**COL6A1 (Collagen alpha-1(VI) chain), Homo sapiens (entries 1 to 279 of 1117)**

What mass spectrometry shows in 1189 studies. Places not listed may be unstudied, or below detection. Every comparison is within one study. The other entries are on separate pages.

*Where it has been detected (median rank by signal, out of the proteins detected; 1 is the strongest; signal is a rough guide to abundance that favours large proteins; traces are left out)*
* temporal artery | rank 2 of 4200 (1 study)
* occipital artery | rank 3 of 4200 (1 study)
* cartilage chondrocytes | rank 5 of 3100 (1 study)
* lentoid bodies | rank 14 of 8700 (1 study)
* outer annulus fibrosus | rank 6 of 1500 (1 study)
* mammary gland | rank 5 of 950 (1 study)
* synovial membrane | rank 16 of 7000 (1 study)
* dermis | rank 12 of 2300 (3 studies, 9 to 53)
* urinary bladder | rank 14 of 3100 (2 studies, 12 to 16)
* breast lobules | rank 8 of 900 (1 study)
* placental villi (Homo sapiens with Zika virus) | rank 16 of 3200 (1 study)
* placental villi | rank 20 of 3200 (1 study)
* fibroblastic foci | rank 16 of 2000 (2 studies, 12 to 20)
* mature scar | rank 14 of 1400 (1 study)
* breast | rank 18 of 2300 (6 studies, 6 to 28)
* prostate | rank 20 of 2500 (5 studies, 12 to 530)
* annulus fibrosus | rank 4 of 100 (1 study)
* midbrain organoids | rank 32 of 6300 (1 study)
* uterosacral ligament | rank 12 of 870 (1 study)
* thoracic aorta | rank 36 of 6800 (1 study)
* aortic valve | rank 27 of 3800 (1 study)
* left atrial appendage | rank 23 of 2200 (1 study)
* skin | rank 22 of 1800 (15 studies, middle half 18 to 64)
* sural nerve | rank 16 of 920 (1 study)
* inner annulus fibrosus | rank 17 of 970 (1 study)
* pancreatic tumor stroma | rank 24 of 1900 (1 study)
* craniopharyngioma | rank 33 of 3600 (1 study)
* ovary | rank 33 of 3600 (2 studies, 17 to 49)
* skin dermal-epidermal junction | rank 17 of 920 (1 study)
* pancreatic neuroendocrine neoplasm | rank 47 of 7000 (1 study)
* metastatic pancreatic ductal adenocarcinoma tumor | rank 47 of 7000 (1 study)
* Tig120 fibroblasts | rank 34 of 3500 (1 study)
* umbilical artery | rank 13 of 500 (1 study)
* NP/inner annulus fibrosus | rank 19 of 990 (1 study)
* amnion | rank 28 of 2100 (1 study)
* palmar fascia | rank 8 of 160 (1 study)
* myospheres | rank 32 of 2500 (1 study)
* articular chondrocytes | rank 42 of 4000 (2 studies, 5 to 78)
* breast tumor | rank 38 of 3100 (8 studies, middle half 28 to 65)
* right atrial appendage | rank 43 of 3900 (1 study)
* appendix | rank 31 of 2000 (1 study)
* olfactory mucosa | rank 40 of 3300 (1 study)
* iris | rank 37 of 2800 (1 study)
* lung alveoli | rank 29 of 1700 (1 study)
* melanoma | rank 61 of 7300 (3 studies, 28 to 4100)
* TIG-3 cells | rank 60 of 6700 (1 study)
* pancreatic stroma | rank 33 of 2000 (1 study)
* mitral valve | rank 32 of 1900 (2 studies)
* bone marrow-derived mesenchymal stromal cells | rank 19 of 650 (1 study)
* decidua | rank 33 of 1900 (1 study)
* femoral artery | rank 46 of 3600 (1 study)
* glomerulus | rank 32 of 1600 (6 studies, 24 to 40)
* thyroid gland | rank 50 of 4000 (3 studies, 26 to 170)
* oral squamous cell carcinoma | rank 54 of 4600 (1 study)
* medulloblastoma tumor | rank 74 of 8300 (1 study)
* HFFF2 cells | rank 67 of 6700 (1 study)
* gastric tumor stroma | rank 33 of 1500 (1 study)
* pancreatic tumor | rank 63 of 5100 (4 studies, 61 to 240)
* peritoneum | rank 16 of 320 (1 study)
* fibroblasts (Homo sapiens with Human betaherpesvirus 5) | rank 74 of 6900 (1 study)
* ovarian carcinoma | rank 63 of 4400 (1 study)
* Burkitt lymphoma tumor | rank 67 of 4900 (1 study)
* nucleus pulposus | rank 22 of 450 (2 studies, 16 to 27)
* SGBS preadipocytes | rank 52 of 2600 (1 study)
* peripheral nerve | rank 22 of 450 (1 study)
* ileum | rank 62 of 3500 (1 study)
* cartilage | rank 27 of 620 (1 study)
* medulloblastoma | rank 95 of 7700 (2 studies, 66 to 120)
* articular cartilage superficial zone | rank 12 of 120 (1 study)
* bone marrow mesenchymal progenitor cells | rank 65 of 3500 (1 study)
* muscle-tendon tissue | rank 62 of 3000 (1 study)
* visceral adipose tissue | rank 54 of 2300 (3 studies, 21 to 470)
* arterial media | rank 30 of 670 (1 study)
* intracranial artery | rank 24 of 420 (1 study)
* adrenal gland | rank 95 of 6300 (3 studies, 21 to 110)
* transplanted colon organoids | rank 82 of 4700 (1 study)
* lung fibroblasts on scaffold | rank 24 of 390 (1 study)
* abdominal aorta | rank 30 of 600 (1 study)
* anus | rank 63 of 2600 (1 study)
* chorionic villi | rank 42 of 1100 (2 studies, 34 to 51)
* lung tumor | rank 89 of 4700 (5 studies, 55 to 380)
* HFF-1 cells (Homo sapiens with Human betaherpesvirus 5) | rank 93 of 5100 (1 study)
* lymph node | rank 59 of 2000 (1 study)
* nasal mucosa | rank 65 of 2400 (2 studies, 48 to 82)
* mesangial cells | rank 110 of 6800 (1 study)
* subcutaneous adipose tissue | rank 74 of 3100 (4 studies, 14 to 280)
* exocrine pancreas | rank 110 of 6700 (1 study)
* colon | rank 82 of 3500 (10 studies, middle half 34 to 130)
* left atrium | rank 100 of 5300 (1 study)
* foreskin fibroblasts | rank 76 of 3000 (3 studies, 66 to 280)
* alveoli | rank 52 of 1400 (1 study)
* articular cartilage | rank 35 of 630 (3 studies, 21 to 80)
* trigeminal ganglion | rank 67 of 2300 (1 study)
* tumor | rank 110 of 6200 (1 study)
* coronary artery | rank 42 of 880 (1 study)
* outer foreskin | rank 35 of 600 (1 study)
* paraganglioma | rank 85 of 3500 (1 study)
* exocrine pancreas parenchyma | rank 73 of 2500 (1 study)
* kidney tubulointerstitium | rank 120 of 6800 (1 study)
* vestibular schwannoma | rank 36 of 530 (1 study)
* colon submucosa/wall | rank 88 of 3000 (1 study)
* inner foreskin | rank 39 of 580 (1 study)
* ovarian tumor | rank 140 of 7300 (3 studies, 44 to 720)
* terminal ileum | rank 65 of 1500 (1 study)
* spleen | rank 96 of 3200 (1 study)
* 3D bone model | rank 98 of 3300 (1 study)
* hepatic stellate cells | rank 140 of 6400 (1 study)
* interventricular septum | rank 130 of 5400 (1 study)
* thyroid | rank 79 of 1900 (3 studies, 42 to 160)
* colon mucosa | rank 110 of 3700 (4 studies, 27 to 180)
* NCH82 cells | rank 93 of 2600 (1 study)
* fibroblasts (Homo sapiens with Murine respirovirus) | rank 160 of 7300 (1 study)
* HFFF-TERT fibroblasts | rank 160 of 6900 (2 studies, 140 to 170)
* cerebral arteries | rank 39 of 430 (1 study)
* rectal cancer | rank 120 of 4000 (1 study)
* gingiva | rank 74 of 1400 (1 study)
* tonsil | rank 120 of 3600 (2 studies, 88 to 150)
* head and neck squamous cell carcinoma tumor | rank 190 of 9200 (1 study)
* urine | rank 53 of 700 (16 studies, middle half 37 to 110)
* gastric tumor tissue immune cells | rank 81 of 1600 (1 study)
* adrenal medulla | rank 99 of 2400 (1 study)
* articular cartilage middle zone | rank 21 of 110 (1 study)
* amniotic fluid cells | rank 86 of 1800 (3 studies, 38 to 1500)
* osteoblasts | rank 170 of 7100 (1 study)
* fibroblasts | rank 160 of 5700 (6 studies, 67 to 410)
* iPSC-derived skeletal muscle cells | rank 72 of 1200 (1 study)
* distal colon | rank 87 of 1600 (1 study)
* glomeruli | rank 62 of 790 (5 studies, 29 to 140)
* heart | rank 110 of 2400 (6 studies, 32 to 600)
* seminal vesicle | rank 96 of 1800 (1 study)
* colorectal tumor | rank 140 of 4000 (5 studies, 61 to 570)
* lung | rank 120 of 2900 (12 studies, middle half 33 to 210)
* proximal colon | rank 90 of 1600 (1 study)
* HFFF-TERT fibroblasts (Homo sapiens with Human betaherpesvirus 5) | rank 190 of 7000 (2 studies, 180 to 210)
* melanoma tumor | rank 120 of 2700 (1 study)
* cultured adipocytes | rank 180 of 6000 (1 study)
* kidney | rank 130 of 3000 (9 studies, middle half 86 to 310)
* adipose-derived mesenchymal stromal cells | rank 18 of 57 (1 study)
* liver metastasis | rank 200 of 7000 (1 study)
* choroid plexus organoids | rank 190 of 6300 (1 study)
* 3D intestinal model | rank 81 of 1100 (1 study)
* tubulointerstitium | rank 90 of 1300 (1 study)
* right atrium | rank 180 of 5200 (2 studies, 170 to 200)
* pancreatic tumor epithelium | rank 140 of 3200 (1 study)
* bone marrow stromal stem cells | rank 160 of 3700 (1 study)
* bone marrow mesenchymal stem cells | rank 160 of 4000 (3 studies, 68 to 860)
* articular cartilage deep zone | rank 26 of 99 (1 study)
* myocardium | rank 140 of 2800 (1 study)
* pancreatic β-like cell spheroids | rank 130 of 2400 (1 study)
* mesenchymal stem cells | rank 190 of 4800 (4 studies, 69 to 320)
* left ventricle | rank 200 of 5000 (5 studies, 110 to 300)
* gingival fibroblasts (Homo sapiens with Human alphaherpesvirus 1) | rank 200 of 5200 (1 study)
* ascending colon | rank 130 of 2300 (1 study)
* pleura | rank 210 of 5500 (1 study)
* HFFF2 cells (Homo sapiens with Human betaherpesvirus 5) | rank 230 of 6800 (1 study)
* HFF-1 cells (Homo sapiens with Monkeypox virus) | rank 160 of 3000 (1 study)
* skin fibroblasts | rank 180 of 3900 (10 studies, middle half 150 to 260)
* intestine | rank 140 of 2400 (2 studies, 35 to 240)
* carotid atherosclerotic plaque | rank 160 of 3000 (2 studies, 110 to 200)
* oral squamous cell carcinoma tissue | rank 120 of 1700 (1 study)
* carotid artery | rank 100 of 1200 (2 studies, 66 to 140)
* kidney tubules | rank 210 of 5000 (1 study)
* hTERT-BJ-5ta fibroblasts | rank 140 of 2300 (1 study)
* pancreatic islets | rank 200 of 4700 (3 studies, 50 to 350)
* skeletal muscle myotubes | rank 170 of 3400 (2 studies, 120 to 220)
* fibroblasts (Homo sapiens with human cytomegalovirus) | rank 240 of 6600 (1 study)
* HFFF-TERT fibroblasts (Homo sapiens with Vaccinia virus) | rank 250 of 6900 (2 studies, 220 to 280)
* adipose-derived stem cells | rank 170 of 3100 (1 study)
* adipocytes | rank 180 of 3700 (2 studies, 150 to 220)
* kidney cortex | rank 170 of 3100 (3 studies, 120 to 300)
* colorectal adenoma | rank 220 of 5200 (2 studies, 140 to 310)
* HFF cells infected with parasites (Toxoplasma gondii with Homo sapiens) | rank 200 of 4000 (1 study)
* skull bone marrow | rank 210 of 4300 (1 study)
* duodenum | rank 120 of 1300 (2 studies, 100 to 130)
* metastatic tumor | rank 150 of 2100 (1 study)
* JJN-3 cells | rank 300 of 8400 (1 study)
* uterine fluid | rank 160 of 2400 (1 study)
* placenta barrier model | rank 280 of 7000 (1 study)
* teratoma | rank 200 of 3400 (1 study)
* dental pulp stem cells | rank 220 of 4400 (1 study)
* heart left ventricle | rank 190 of 3100 (5 studies, 120 to 520)
* cytotrophoblast progenitor cells | rank 190 of 2900 (1 study)
* dermal fibroblasts | rank 250 of 5300 (10 studies, middle half 160 to 290)
* jaw bone | rank 48 of 190 (1 study)
* pancreas | rank 210 of 3600 (6 studies, 81 to 700)
* epithelium overlying fibroblastic foci | rank 180 of 2500 (1 study)
* alveolar type 2 epithelial cells | rank 190 of 2600 (1 study)
* 3D intestinal model (Homo sapiens with Entamoeba histolytica) | rank 130 of 1200 (1 study)
* hippocampal graft (Homo sapiens with Mus musculus) | rank 330 of 7600 (1 study)
* pericytes (Homo sapiens with Severe acute respiratory syndrome coronavirus 2) | rank 310 of 6500 (1 study)
* synovial fibroblasts | rank 240 of 4100 (2 studies, 140 to 350)
* coronary artery smooth muscle cells | rank 230 of 3600 (2 studies, 160 to 300)
* bone marrow mesenchymal stromal cells | rank 270 of 4800 (2 studies, 240 to 300)
* jejunal mucosa | rank 310 of 6400 (1 study)
* type 2 skeletal muscle fibers | rank 170 of 1900 (1 study)
* pericytes (Homo sapiens with Human immunodeficiency virus 1 with Severe acute respiratory syndrome coronavirus 2) | rank 320 of 6500 (1 study)
* HFFF-TERT fibroblasts (Homo sapiens with human cytomegalovirus) | rank 300 of 5800 (1 study)
* intervertebral disc | rank 110 of 750 (2 studies, 25 to 200)
* HFF-1 cells | rank 290 of 4700 (4 studies, 110 to 830)
* astrocytes (Homo sapiens with Human immunodeficiency virus 1 with Severe acute respiratory syndrome coronavirus 2) | rank 310 of 5600 (1 study)
* meningioma | rank 140 of 1100 (3 studies, 45 to 180)
* epidermis of skin equivalent | rank 250 of 3700 (1 study)
* IMR-90 cells | rank 370 of 7500 (1 study)
* pericytes | rank 350 of 6500 (1 study)
* DKFZ-BT40 cells | rank 340 of 5600 (1 study)
* brown adipocytes | rank 250 of 3100 (1 study)
* astrocytes (Homo sapiens with Severe acute respiratory syndrome coronavirus 2) | rank 340 of 5600 (1 study)
* high-grade glioma | rank 310 of 4600 (1 study)
* bone marrow stromal cells | rank 250 of 2800 (2 studies, 51 to 440)
* SU.86.86 cells | rank 420 of 7900 (1 study)
* vertebral bone | rank 89 of 360 (1 study)
* liver sinusoidal endothelial cells | rank 390 of 6800 (1 study)
* skeletal muscle | rank 220 of 2100 (17 studies, middle half 110 to 300)
* Hs 578T cells | rank 360 of 5600 (2 studies, 270 to 460)
* meninges | rank 260 of 2800 (2 studies, 43 to 470)
* skeletal muscle fibers | rank 230 of 2200 (7 studies, 110 to 1600)
* cerebrospinal fluid | rank 130 of 720 (31 studies, middle half 99 to 180)
* brain capillary | rank 97 of 390 (1 study)
* SaOS-2 cells | rank 370 of 5400 (2 studies, 160 to 580)
* infrarenal aorta | rank 250 of 2300 (1 study)
* testicular peritubular cells | rank 260 of 2600 (2 studies, 250 to 280)
* type 1 skeletal muscle fibers | rank 230 of 1900 (1 study)
* meibomian gland carcinoma cells | rank 330 of 3800 (1 study)
* HCA2 fibroblasts | rank 240 of 2000 (1 study)
* lung adenocarcinoma cells | rank 420 of 5600 (3 studies, 150 to 2200)
* valve interstitial cells | rank 490 of 7600 (1 study)
* CHP-212 cells | rank 250 of 1900 (1 study)
* glioblastoma cells | rank 390 of 4800 (6 studies, 180 to 790)
* ileal surface epithelium | rank 190 of 1100 (1 study)
* small airway | rank 300 of 2600 (1 study)
* MRC-5 cells | rank 360 of 3500 (3 studies, 22 to 480)
* colon goblet cells | rank 510 of 6800 (1 study)
* esophagus | rank 320 of 2800 (6 studies, 97 to 1300)
* cancer-associated fibroblasts | rank 510 of 6700 (2 studies, 120 to 900)
* liver | rank 450 of 4700 (21 studies, middle half 280 to 690)
* cardiac fibroblasts | rank 370 of 3200 (2 studies, 200 to 540)
* iPSC-derived podocytes | rank 390 of 3400 (1 study)
* C-28/I2 cells | rank 410 of 3800 (1 study)
* sonicate fluid | rank 290 of 1900 (2 studies, 59 to 520)
* PC-3 cells | rank 550 of 6400 (9 studies, middle half 380 to 650)
* skull | rank 440 of 4200 (2 studies, 310 to 580)
* DAOY cells | rank 530 of 5900 (2 studies, 520 to 540)
* SF188 cells | rank 370 of 2800 (1 study)
* BJ-5ta cells | rank 560 of 6400 (1 study)
* epidermis | rank 270 of 1400 (2 studies, 120 to 420)
* dental pulp | rank 220 of 870 (1 study)
* 1BR3-hTERT cells | rank 630 of 7400 (1 study)
* BT40 cells | rank 500 of 4600 (1 study)
* 1321N1 cells | rank 770 of 11000 (1 study)
* BJ fibroblasts | rank 390 of 2500 (1 study)
* olfactory bulb | rank 440 of 3000 (2 studies, 370 to 520)
* soleus muscle | rank 550 of 4700 (2 studies, 290 to 820)
* MRC-5 cells (Homo sapiens with Simian adenovirus Y25 with Severe acute respiratory syndrome coronavirus 2) | rank 630 of 5900 (1 study)
* medulla-derived Silk-Ovarioids | rank 200 of 580 (1 study)
* WI-38 cells | rank 410 of 2500 (1 study)
* wound fluid | rank 230 of 750 (1 study)
* kidney organoids | rank 520 of 3800 (2 studies, 500 to 550)
* aqueous humor | rank 230 of 740 (6 studies, 110 to 320)
* intervertebral disc (Homo sapiens with Mycobacterium tuberculosis) | rank 320 of 1400 (1 study)
* surgical drain fluid | rank 350 of 1700 (1 study)
* iPSC-derived cardioids | rank 580 of 4600 (1 study)
* kidney stone | rank 170 of 400 (1 study)
* Hs68 cells | rank 300 of 1200 (1 study)
* neuroepithelial stem cells | rank 500 of 3200 (1 study)
* prostate tumor orthograft (Homo sapiens with Mus musculus) | rank 460 of 2700 (1 study)
* HCCLM3 cells | rank 700 of 5800 (1 study)
* aortic smooth muscle cells | rank 660 of 5300 (1 study)
* 2102Ep cells | rank 520 of 3200 (1 study)
* cortex-derived Silk-Ovarioids | rank 220 of 580 (1 study)
* HFE145 cells | rank 450 of 2400 (1 study)
* follicular fluid | rank 300 of 980 (1 study)
* DKFZ-BT66 cells | rank 720 of 5700 (1 study)
* placenta | rank 380 of 1500 (2 studies, 180 to 580)
* brain | rank 710 of 5100 (3 studies, 710 to 770)
* tumor pericytes | rank 750 of 5600 (1 study)
* liver spheroids | rank 780 of 5900 (1 study)
* vertebra | rank 760 of 5700 (1 study)
* trophectoderm stem cells | rank 560 of 3000 (1 study)
* stem cell-derived cardiomyocyte aggregates | rank 640 of 4000 (1 study)